**M-phase inducer phosphatase 1 (CDC25A), Homo sapiens**

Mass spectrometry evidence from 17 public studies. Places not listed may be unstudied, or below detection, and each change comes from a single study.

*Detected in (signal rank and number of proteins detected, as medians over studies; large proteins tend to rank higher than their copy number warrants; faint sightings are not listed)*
luminal progenitor cells	#3200 of 5800 (1 study)
embryonic stem cells	#4300 of 9000 (1 study)
HEK293T cells	#4500 of 7600 (1 study)
fibroblasts (Homo sapiens with Human betaherpesvirus 5)	#4300 of 6900 (1 study)
SEM cells	#5200 of 8100 (1 study)
induced pluripotent stem cells	#5200 of 8000 (3 studies, 4700 to 6500)
HAP1 cells	#4900 of 7100 (1 study)
embryoid bodies	#6300 of 9500 (1 study)
iPSC-derived cardiomyocytes	#7100 of 11000 (1 study)

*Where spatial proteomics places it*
nucleus	NCI-H1568 cells

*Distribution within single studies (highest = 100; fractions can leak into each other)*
embryonic stem cells 100, embryoid bodies 91, foreskin fibroblasts 39

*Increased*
MLN4924 (2 µM, 6 h) vs DMSO, in human HEK293T cells: 4.6-fold (n=3)
MLN4924 (2 µM, 24 h) vs DMSO, in human HEK293T cells: 6.2-fold (n=3)
MG132 vs DMSO in complete medium, in human HEK293T cells: 5.9-fold (n=4)
MLN4924 vs DMSO in complete medium, in human HEK293T cells: 9.9-fold (n=4)
MG132 vs DMSO in cysteine-free medium, in human HEK293T cells: 25-fold (n=4)
MLN4924 vs DMSO in cysteine-free medium, in human HEK293T cells: 11-fold (n=4)

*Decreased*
embryoid body differentiation vs undifferentiated stem cells, in embryoid bodies differentiated from human HS980 embryonic stem cells vs human HS980 embryonic stem cells: 1.8-fold (n=3)
iPSC 201B7 vs parental dermal fibroblasts, in human induced pluripotent stem cells 201B7 vs human dermal fibroblasts HDF1388 in culture: 18-fold (n=3)
day 3 of neuronal differentiation vs undifferentiated iPSCs, in human KOLF2.1J iPSCs differentiated into neurons in culture: 3.7-fold (n=5)
day 7 of neuronal differentiation vs undifferentiated iPSCs, in human KOLF2.1J iPSCs differentiated into neurons in culture: quantified only in day 0 (n=5)
day 10 of neuronal differentiation vs undifferentiated iPSCs, in human KOLF2.1J iPSCs differentiated into neurons in culture: quantified only in day 0 (n=5)
day 14 of neuronal differentiation vs undifferentiated iPSCs, in human KOLF2.1J iPSCs differentiated into neurons in culture: quantified only in day 0 (n=5); this study has 2 more such comparisons

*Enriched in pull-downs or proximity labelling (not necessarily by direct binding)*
HA-CDC25A induced anti-HA pull-down vs uninduced anti-HA pull-down, in anti-HA immunoprecipitates from human HEK293 cells with doxycycline-inducible HA-CDC25A: quantified only in HA-CDC25A induced (n=3)

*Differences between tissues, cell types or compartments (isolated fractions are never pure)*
foreskin fibroblasts vs H9 embryonic stem cells, in Homo sapiens: 2.6-fold lower (n=3)

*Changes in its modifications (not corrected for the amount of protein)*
S18 phosphorylation (P30304): DYRK1A(WT)-SFB overexpression vs parental, in human RPE-1 retinal pigment epithelial cells: 2.8-fold lower (n=4)
S18 phosphorylation (P30304): kinase-dead DYRK1A(K188R)-SFB vs wild-type DYRK1A-SFB overexpression, in human RPE-1 retinal pigment epithelial cells: 2.3-fold higher (n=4)
S283 phosphorylation (P30304): 30 min anti-IgM stimulation vs unstimulated, both with DMSO solvent, in human BL-2 Burkitt lymphoma cells: 1.6-fold lower (n=2)
S283 phosphorylation (P30304): 4 days vs 0 min of differentiation, in human pluripotent stem cells differentiating into cerebral organoids: 1.8-fold lower (n=4)
S283 phosphorylation (P30304): 8 days vs 0 min of differentiation, in human pluripotent stem cells differentiating into cerebral organoids: 2.6-fold lower (n=4)
S293 phosphorylation (P30304): 4 days vs 0 min of differentiation, in human pluripotent stem cells differentiating into cerebral organoids: 1.4-fold lower (n=4)
S293 phosphorylation (P30304): 8 days vs 0 min of differentiation, in human pluripotent stem cells differentiating into cerebral organoids: 1.9-fold lower (n=4)
S298 phosphorylation (P30304): 30 min anti-IgM stimulation vs unstimulated, both with DMSO solvent, in human BL-2 Burkitt lymphoma cells: 2.2-fold lower (n=2)
S298 phosphorylation (P30304): 4 days vs 0 min of differentiation, in human pluripotent stem cells differentiating into cerebral organoids: 1.8-fold lower (n=4)
S298 phosphorylation (P30304): 8 days vs 0 min of differentiation, in human pluripotent stem cells differentiating into cerebral organoids: 2.6-fold lower (n=4)